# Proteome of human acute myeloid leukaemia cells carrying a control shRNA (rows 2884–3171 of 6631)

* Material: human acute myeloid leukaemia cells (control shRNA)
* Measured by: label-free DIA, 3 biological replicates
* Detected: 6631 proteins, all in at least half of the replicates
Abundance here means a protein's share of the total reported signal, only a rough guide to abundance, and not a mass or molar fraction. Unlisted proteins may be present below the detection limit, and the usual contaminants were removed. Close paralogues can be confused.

symbol	protein name	amount (ppm)
RDH11	Retinol dehydrogenase 11	29
SMC1A	Structural maintenance of chromosomes protein 1A	29
CUL4A	Cullin-4A	29
EXOSC3	Exosome complex component RRP40	29
NDUFA12	NADH dehydrogenase [ubiquinone] 1 alpha subcomplex subunit 12	29
BLTP3A	Bridge-like lipid transfer protein family member 3A	29
TAX1BP1	Tax1-binding protein 1	29
WDR75	WD repeat-containing protein 75	29
FIBP	Acidic fibroblast growth factor intracellular-binding protein	29
ZNHIT2	Zinc finger HIT domain-containing protein 2	29
AP3S1	AP-3 complex subunit sigma-1	29
EHBP1	EH domain-binding protein 1	28
EMC2	ER membrane protein complex subunit 2	28
SCFD1	Sec1 family domain-containing protein 1	28
GNAQ	Guanine nucleotide-binding protein G(q) subunit alpha	28
WDR89	WD repeat-containing protein 89	28
SEPTIN2	Septin-2	28
NUP85	Nuclear pore complex protein Nup85	28
MNAT1	CDK-activating kinase assembly factor MAT1	28
CCDC93	Coiled-coil domain-containing protein 93	28
DERA	Deoxyribose-phosphate aldolase	28
RIGI	Antiviral innate immune response receptor RIG-I	28
CAMK2G/CAMK2D	Calcium/calmodulin-dependent protein kinase type II subunit gamma	28
PPP4C	Serine/threonine-protein phosphatase 4 catalytic subunit	28
PTEN	Phosphatidylinositol 3,4,5-trisphosphate 3-phosphatase and dual-specificity protein phosphatase PTEN	28
EP300	Histone acetyltransferase p300	28
ECPAS	Proteasome adapter and scaffold protein ECM29	28
SIRPB1	Signal-regulatory protein beta-1	28
RPS6KB1	Ribosomal protein S6 kinase beta-1	28
ARRDC1	Arrestin domain-containing protein 1	28
FXR2	RNA-binding protein FXR2	28
MAGT1	Dolichyl-diphosphooligosaccharide--protein glycosyltransferase subunit MAGT1	28
NIPSNAP3A	Protein NipSnap homolog 3A	28
DDX55	ATP-dependent RNA helicase DDX55	28
UTP15	U3 small nucleolar RNA-associated protein 15 homolog	28
ZNF330	Zinc finger protein 330	28
GPAA1	GPI-anchor transamidase component GPAA1	28
PTMA	Prothymosin alpha	28
PPM1B	Protein phosphatase 1B	28
CASK	Peripheral plasma membrane protein CASK	28
MAD1L1	Mitotic spindle assembly checkpoint protein MAD1	28
NEDD4L	E3 ubiquitin-protein ligase NEDD4-like	28
CBLL1	E3 ubiquitin-protein ligase Hakai	28
SREK1	Splicing regulatory glutamine/lysine-rich protein 1	28
MGST1	Microsomal glutathione S-transferase 1	28
ZNF787	Zinc finger protein 787	28
DBI	Acyl-CoA-binding protein	28
LRRFIP2	Leucine-rich repeat flightless-interacting protein 2	28
PSMF1	Proteasome inhibitor PI31 subunit	28
SNRPC	U1 small nuclear ribonucleoprotein C	28
EIF4ENIF1	Eukaryotic translation initiation factor 4E transporter	28
FAM3C	Protein FAM3C	28
RPAP3	RNA polymerase II-associated protein 3	28
CA13	Carbonic anhydrase 13	28
CTU1	Cytoplasmic tRNA 2-thiolation protein 1	28
CHD4	Chromodomain-helicase-DNA-binding protein 4	28
PBDC1	Protein PBDC1	28
TSC22D4	TSC22 domain family protein 4	28
C9orf78	Splicing factor C9orf78	28
PCCB	Propionyl-CoA carboxylase beta chain, mitochondrial	28
RPUSD2	Pseudouridylate synthase RPUSD2	28
PRKAG1	5'-AMP-activated protein kinase subunit gamma-1	28
DHPS	Deoxyhypusine synthase	28
PPP6R3	Serine/threonine-protein phosphatase 6 regulatory subunit 3	28
EARS2	Nondiscriminating glutamyl-tRNA synthetase EARS2, mitochondrial	28
PLEKHF2	Pleckstrin homology domain-containing family F member 2	28
PURB	Transcriptional regulator protein Pur-beta	28
TXNL4A	Thioredoxin-like protein 4A	28
METTL17	Ribosome assembly protein METTL17, mitochondrial	28
AMZ2	Archaemetzincin-2	28
STEAP3	Metalloreductase STEAP3	28
DIDO1	Death-inducer obliterator 1	28
MVP	Major vault protein	28
RFC5	Replication factor C subunit 5	28
ISY1	Pre-mRNA-splicing factor ISY1 homolog	28
ACACA	Acetyl-CoA carboxylase 1	28
ARMC8	Armadillo repeat-containing protein 8	28
COQ9	Ubiquinone biosynthesis protein COQ9, mitochondrial	28
ELANE	Neutrophil elastase	28
TMED2	Transmembrane emp24 domain-containing protein 2	28
ZNF579	Zinc finger protein 579	28
DOCK10	Dedicator of cytokinesis protein 10	27
GATAD2B	Transcriptional repressor p66-beta	27
UQCC4	Ubiquinol-cytochrome c reductase complex assembly factor 4	27
POGLUT1	Protein O-glucosyltransferase 1	27
UNC45A	Protein unc-45 homolog A	27
FGD3	FYVE, RhoGEF and PH domain-containing protein 3	27
AAMDC	Mth938 domain-containing protein	27
HDAC4	Histone deacetylase 4	27
FAHD1	Oxaloacetate tautomerase FAHD1, mitochondrial	27
ISCU	Iron-sulfur cluster assembly enzyme ISCU	27
MIA3	Transport and Golgi organization protein 1 homolog	27
CEMIP2	Cell surface hyaluronidase CEMIP2	27
DIABLO	Diablo IAP-binding mitochondrial protein	27
PPP1R21	Protein phosphatase 1 regulatory subunit 21	27
CD2BP2	CD2 antigen cytoplasmic tail-binding protein 2	27
ZZEF1	Zinc finger ZZ-type and EF-hand domain-containing protein 1	27
CTPS2	CTP synthase 2	27
IKBIP	Inhibitor of nuclear factor kappa-B kinase-interacting protein	27
WDR74	WD repeat-containing protein 74	27
CLYBL	Citramalyl-CoA lyase, mitochondrial	27
PYM1	Partner of Y14 and mago	27
ELL	RNA polymerase II elongation factor ELL	27
GALC	Galactocerebrosidase	27
UBE2Z	Ubiquitin-conjugating enzyme E2 Z	27
TBCC	Tubulin-specific chaperone C	27
CISD2	CDGSH iron-sulfur domain-containing protein 2	27
FADS1	Acyl-CoA (8-3)-desaturase	27
PEX11B	Peroxisomal membrane protein 11B	27
BRD2	Bromodomain-containing protein 2	27
VRK1	Serine/threonine-protein kinase VRK1	27
RRP8	Ribosomal RNA-processing protein 8	27
CRIP1	Cysteine-rich protein 1	27
DERPC	Decreased expression in renal and prostate cancer protein	27
GEMIN4	Gem-associated protein 4	27
LMAN2L	VIP36-like protein	27
DDX50	ATP-dependent RNA helicase DDX50	27
ATP6AP1	V-type proton ATPase subunit S1	27
DLGAP4	Disks large-associated protein 4	27
PLEKHA2	Pleckstrin homology domain-containing family A member 2	27
DHRS7	Dehydrogenase/reductase SDR family member 7	27
ILVBL	2-hydroxyacyl-CoA lyase 2	27
SPIN1	Spindlin-1	27
NMD3	60S ribosomal export protein NMD3	27
UTP11	Probable U3 small nucleolar RNA-associated protein 11	27
EFL1	Elongation factor-like GTPase 1	27
RNF25	E3 ubiquitin-protein ligase RNF25	27
DCTPP1	dCTP pyrophosphatase 1	27
CCNH	Cyclin-H	27
ARHGEF18	Rho guanine nucleotide exchange factor 18	27
ADD1	Alpha-adducin	27
COA6	Cytochrome c oxidase assembly factor 6 homolog	27
FOCAD	Focadhesin	27
AKT3	RAC-gamma serine/threonine-protein kinase	27
MSH6	DNA mismatch repair protein Msh6	27
TMSB10	Thymosin beta-10	27
NME6	Nucleoside diphosphate kinase 6	27
MRPS24	Small ribosomal subunit protein uS3m	27
CPQ	Carboxypeptidase Q	27
PCCA	Propionyl-CoA carboxylase alpha chain, mitochondrial	26
LIMD1	LIM domain-containing protein 1	26
LRRC57	Leucine-rich repeat-containing protein 57	26
RBBP6	E3 ubiquitin-protein ligase RBBP6	26
ASCC1	Activating signal cointegrator 1 complex subunit 1	26
CLPTM1L	Lipid scramblase CLPTM1L	26
TATDN1	Deoxyribonuclease TATDN1	26
SMAP1	Stromal membrane-associated protein 1	26
XRCC1	DNA repair protein XRCC1	26
REPIN1	DNA-binding protein REPIN1	26
MRPL33	Large ribosomal subunit protein bL33m	26
TAOK3	Serine/threonine-protein kinase TAO3	26
NXF3	Nuclear RNA export factor 3	26
HIF1AN	Hypoxia-inducible factor 1-alpha inhibitor	26
PLCB3	1-phosphatidylinositol 4,5-bisphosphate phosphodiesterase beta-3	26
RPL26L1	Ribosomal protein uL24-like	26
RNASEH2C	Ribonuclease H2 subunit C	26
TOLLIP	Toll-interacting protein	26
LRRC8C	Volume-regulated anion channel subunit LRRC8C	26
PITHD1	PITH domain-containing protein 1	26
LRBA	Lipopolysaccharide-responsive and beige-like anchor protein	26
SH3GLB2	Endophilin-B2	26
UTP6	U3 small nucleolar RNA-associated protein 6 homolog	26
TOR1AIP2	Torsin-1A-interacting protein 2	26
GTPBP6	Putative GTP-binding protein 6	26
TBL3	Transducin beta-like protein 3	26
HP1BP3	Heterochromatin protein 1-binding protein 3	26
VPS33B	Vacuolar protein sorting-associated protein 33B	26
NBN	Nibrin	26
RIOK1	Serine/threonine-protein kinase RIO1	26
CFL2	Cofilin-2	26
AGTRAP	Type-1 angiotensin II receptor-associated protein	26
GLT8D1	Glycosyltransferase 8 domain-containing protein 1	26
RBMX2	RNA-binding motif protein, X-linked 2	26
TTC5	Tetratricopeptide repeat protein 5	26
SUN2	SUN domain-containing protein 2	26
WDTC1	WD and tetratricopeptide repeats protein 1	26
PREX1	Phosphatidylinositol 3,4,5-trisphosphate-dependent Rac exchanger 1 protein	26
EPN1	Epsin-1	26
PPP2R5D	Serine/threonine-protein phosphatase 2A 56 kDa regulatory subunit delta isoform	26
POLR3C	DNA-directed RNA polymerase III subunit RPC3	26
TMEM11	Transmembrane protein 11, mitochondrial	26
DIS3L2	DIS3-like exonuclease 2	26
THNSL1	Threonine synthase-like 1	26
MAP4K4	Mitogen-activated protein kinase kinase kinase kinase 4	26
LMNB2	Lamin-B2	26
GSTM3	Glutathione S-transferase Mu 3	26
SPRYD4	SPRY domain-containing protein 4	26
IL17RA	Interleukin-17 receptor A	26
AGK	Acylglycerol kinase, mitochondrial	26
TUBB2A	Tubulin beta-2A chain	26
FAM32A	Protein FAM32A	26
VWA8	von Willebrand factor A domain-containing protein 8	26
UBA5	Ubiquitin-like modifier-activating enzyme 5	25
CDK7	Cyclin-dependent kinase 7	25
PDSS2	All trans-polyprenyl-diphosphate synthase PDSS2	25
BTAF1	TATA-binding protein-associated factor 172	25
RCHY1	RING finger and CHY zinc finger domain-containing protein 1	25
TNFAIP3	Tumor necrosis factor alpha-induced protein 3	25
DYNC1LI1	Cytoplasmic dynein 1 light intermediate chain 1	25
ARIH2	E3 ubiquitin-protein ligase ARIH2	25
GALK2	N-acetylgalactosamine kinase	25
PLBD2	Putative phospholipase B-like 2	25
MTRR	Methionine synthase reductase	25
PXK	PX domain-containing protein kinase-like protein	25
STX6	Syntaxin-6	25
TRMT1L	tRNA (guanine(27)-N(2))-dimethyltransferase	25
TYK2	Non-receptor tyrosine-protein kinase TYK2	25
FRYL	Protein furry homolog-like	25
RIOK2	Serine/threonine-protein kinase RIO2	25
VSIR	V-type immunoglobulin domain-containing suppressor of T-cell activation	25
MORF4L2	Mortality factor 4-like protein 2	25
TOR1B	Torsin-1B	25
GGT1	Glutathione hydrolase 1 proenzyme	25
GUK1	Guanylate kinase	25
CBR3	Carbonyl reductase [NADPH] 3	25
CBX5	Chromobox protein homolog 5	25
XRN1	5'-3' exoribonuclease 1	25
NELFA	Negative elongation factor A	25
BABAM1	BRISC and BRCA1-A complex member 1	25
PTGR2	Prostaglandin reductase 2	25
DGLUCY	D-glutamate cyclase, mitochondrial	25
TSEN34	tRNA-splicing endonuclease subunit Sen34	25
SDAD1	Protein SDA1 homolog	25
ERBIN	Erbin	25
TRMT61A	tRNA (adenine(58)-N(1))-methyltransferase catalytic subunit TRMT61A	25
DOCK8	Dedicator of cytokinesis protein 8	25
ALDH3A2	Aldehyde dehydrogenase family 3 member A2	25
LENG9	Leukocyte receptor cluster member 9	25
OSBPL9	Oxysterol-binding protein-related protein 9	25
RBM15B	Putative RNA-binding protein 15B	25
FLOT2	Flotillin-2	25
LIMS1	LIM and senescent cell antigen-like-containing domain protein 1	25
ACSS2	Acetyl-coenzyme A synthetase, cytoplasmic	25
DNAJC21	DnaJ homolog subfamily C member 21	25
VPS13C	Intermembrane lipid transfer protein VPS13C	25
INPP4A	Inositol polyphosphate-4-phosphatase type I A	25
DNAJC13	DnaJ homolog subfamily C member 13	25
MRPL20	Large ribosomal subunit protein bL20m	25
GCA	Grancalcin	25
ARHGAP25	Rho GTPase-activating protein 25	25
MED30	Mediator of RNA polymerase II transcription subunit 30	25
SEPHS1	Selenide, water dikinase 1	25
WDR26	WD repeat-containing protein 26	25
PI4K2A	Phosphatidylinositol 4-kinase type 2-alpha	25
TOP1	DNA topoisomerase 1	25
MEAK7	MTOR-associated protein MEAK7	25
ZCCHC7	Zinc finger CCHC domain-containing protein 7	25
NCKAP1L	Nck-associated protein 1-like	25
NUP37	Nucleoporin Nup37	25
UBE2L6	Ubiquitin/ISG15-conjugating enzyme E2 L6	25
METTL5	rRNA N(6)-adenosine-methyltransferase METTL5	25
UCHL3	Ubiquitin carboxyl-terminal hydrolase isozyme L3	25
MOB3A	MOB kinase activator 3A	25
RASSF5	Ras association domain-containing protein 5	25
SQSTM1	Sequestosome-1	25
ARL6IP4	ADP-ribosylation factor-like protein 6-interacting protein 4	25
SNX15	Sorting nexin-15	25
BLOC1S1	Biogenesis of lysosome-related organelles complex 1 subunit 1	25
NGDN	Neuroguidin	25
TAP2	Antigen peptide transporter 2	25
LAMTOR1	Ragulator complex protein LAMTOR1	24
EMC1	ER membrane protein complex subunit 1	24
SNF8	Vacuolar-sorting protein SNF8	24
CHST11	Carbohydrate sulfotransferase 11	24
NHERF2	Na(+)/H(+) exchange regulatory cofactor NHE-RF2	24
STRN3	Striatin-3	24
RAB6A	Ras-related protein Rab-6A	24
MCMBP	Mini-chromosome maintenance complex-binding protein	24
ATG13	Autophagy-related protein 13	24
ATPAF1	ATP synthase mitochondrial F1 complex assembly factor 1	24
VCPIP1	Deubiquitinating protein VCPIP1	24
THOC7	THO complex subunit 7	24
SELENOF	Selenoprotein F	24
UNC119B	Protein unc-119 homolog B	24
IRS2	Insulin receptor substrate 2	24
RPP38	Ribonuclease P protein subunit p38	24
CNOT4	CCR4-NOT transcription complex subunit 4	24
NELFB	Negative elongation factor B	24
DDRGK1	DDRGK domain-containing protein 1	24
OGFOD3	2-oxoglutarate and iron-dependent oxygenase domain-containing protein 3	24
PTPRE	Receptor-type tyrosine-protein phosphatase epsilon	24
TMED8	Protein TMED8	24
COIL	Coilin	24
RTF2	Replication termination factor 2	24
CHMP3	Charged multivesicular body protein 3	24
SUDS3	Sin3 histone deacetylase corepressor complex component SDS3	24
PLA2G4A	Cytosolic phospholipase A2	24
MRPS9	Small ribosomal subunit protein uS9m	24